# Vitis vinifera VIT_18s0041g01360 (Protein TIC 40, chloroplastic) [D7U970]

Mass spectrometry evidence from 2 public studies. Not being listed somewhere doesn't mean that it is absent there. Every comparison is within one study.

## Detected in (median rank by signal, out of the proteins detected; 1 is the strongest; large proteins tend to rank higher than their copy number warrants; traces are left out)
leaf (Vitis vinifera with Grapevine red blotch virus) — rank 480 of 3000 (1 study)
leaf — rank 470 of 2900 (1 study)
young leaf — rank 710 of 2400 (1 study)
leaf petiole (Vitis vinifera with Grapevine red blotch virus) — rank 990 of 4000 (1 study)
young leaf (Vitis vinifera with Grapevine red blotch virus) — rank 790 of 2400 (1 study)
leaf petiole — rank 1200 of 3900 (1 study)

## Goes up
post-veraison vs veraison, in berry mesocarp of Niagara Rosada grapevine: 2.5x (n=3)

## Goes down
veraison vs pre-veraison, in berry mesocarp of Niagara Rosada grapevine: 2.5x (n=3)